Title: Ovis aries Proteasome 20S subunit beta 5 (PSMB5)

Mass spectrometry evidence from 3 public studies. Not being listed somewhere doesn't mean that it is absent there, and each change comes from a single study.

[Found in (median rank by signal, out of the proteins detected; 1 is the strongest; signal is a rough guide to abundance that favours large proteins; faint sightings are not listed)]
* liver | rank 830 of 4800 (1 study)
* sperm | rank 300 of 580 (1 study)
* lymphatic muscle cells | rank 480 of 770 (1 study)